Title: SEP7 – Septation protein 7, Candida albicans

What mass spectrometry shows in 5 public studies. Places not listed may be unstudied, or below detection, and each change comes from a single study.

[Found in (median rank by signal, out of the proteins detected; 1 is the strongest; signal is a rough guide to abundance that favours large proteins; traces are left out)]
  bone marrow-derived macrophages (Mus musculus with Candida albicans) | no. 1800 of 9300 (1 study)
  cultured cells | no. 1200 of 3600 (3 studies, 720 to 1200)

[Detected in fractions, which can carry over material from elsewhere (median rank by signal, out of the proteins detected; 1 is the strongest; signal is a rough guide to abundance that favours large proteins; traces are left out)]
  cultured cells, mitochondria | no. 530 of 2000 (1 study)

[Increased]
  Lee medium vs YNB minimal medium, in Candida albicans SC5314 cells: 2.9x (n=4)